Title: Bacillus subtilis ypmS – Uncharacterized protein YpmS [P54179]

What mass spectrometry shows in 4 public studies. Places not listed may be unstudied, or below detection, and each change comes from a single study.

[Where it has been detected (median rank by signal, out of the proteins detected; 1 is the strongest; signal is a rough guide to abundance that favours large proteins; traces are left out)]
- cultured cells — no. 1100 of 1700 (2 studies, 990 to 1100)
- pellicle biofilm — no. 1400 of 2500 (1 study)
- spores — no. 1200 of 1800 (1 study)

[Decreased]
- Bacillus subtilis PY79 cells with clean deletion of rsbRA-rsbS and all other stressosome components; 3% ethanol (60 min) vs untreated, in stressosome deletion strain: 1.5× (n=3)
- pellicle biofilm of Bacillus subtilis NCIB 3610; 20 h vs 8 h of biofilm growth: 1.6× (n=3)
- pellicle biofilm of Bacillus subtilis NCIB 3610; 32 h vs 8 h of biofilm growth: 1.9× (n=3)